## PXDN Peroxidasin in Macaca mulatta

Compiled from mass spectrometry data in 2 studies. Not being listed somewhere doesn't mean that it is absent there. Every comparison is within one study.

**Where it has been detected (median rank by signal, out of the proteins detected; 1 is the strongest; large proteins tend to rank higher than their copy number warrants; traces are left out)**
  aortic arch — no. 2400 of 4800 (1 study)

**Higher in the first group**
  gestation day 135 vs day 85, in albumin-depleted amniotic fluid from pregnant rhesus macaques: 1.4x (n=7)
  gestation day 135 vs day 110, in albumin-depleted amniotic fluid from pregnant rhesus macaques: 1.5x (n=7)